# PF3D7_1143100 – AP2 domain transcription factor AP2-O, putative, Plasmodium falciparum [Q8IHT5]

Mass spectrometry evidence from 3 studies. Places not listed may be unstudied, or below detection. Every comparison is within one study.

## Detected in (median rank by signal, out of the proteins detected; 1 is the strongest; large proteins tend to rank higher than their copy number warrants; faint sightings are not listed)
  cultured cells (Plasmodium falciparum with Homo sapiens)  rank 1700 of 2500 (1 study)
  gametocytes  rank 2400 of 4300 (1 study)
  cultured cells  rank 2500 of 4100 (1 study)

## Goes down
  GD1 knockout vs wild type, day 5, in Plasmodium falciparum gametocytes in cultured human red blood cells: 2-fold (n=5)
  DPL deletion vs wild type, day 6, in Plasmodium falciparum IGP2 gametocytes in cultured human red blood cells: 2.1-fold (n=4)
  DPL deletion vs wild type, day 9, in Plasmodium falciparum IGP2 gametocytes in cultured human red blood cells: 1.5-fold (n=4)
  DPL deletion vs wild type, day 12, in Plasmodium falciparum IGP2 gametocytes in cultured human red blood cells: 1.5-fold (n=4)

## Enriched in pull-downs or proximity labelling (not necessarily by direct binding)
  PHD2-GFP pull-down vs control beads, in GFP-trap pull-downs from nuclear extract of mixed-stage asexual Plasmodium falciparum 3D7 parasites: 9.1-fold (n=4)
  PF3D7_0306100-GFP pull-down vs control beads, in GFP-trap pull-downs from nuclear extract of mixed-stage asexual Plasmodium falciparum 3D7 parasites: 3.4-fold (n=4)